# MPP2 (MAGUK p55 scaffold protein 2) in Sus scrofa

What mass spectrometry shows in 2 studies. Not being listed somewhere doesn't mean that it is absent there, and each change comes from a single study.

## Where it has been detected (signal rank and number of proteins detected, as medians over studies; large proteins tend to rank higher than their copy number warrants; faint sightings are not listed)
- cerebral cortex [rank 830 of 4600 (1 study)]
- caudate nucleus [rank 1100 of 5100 (1 study)]
- pituitary gland [rank 1500 of 6400 (1 study)]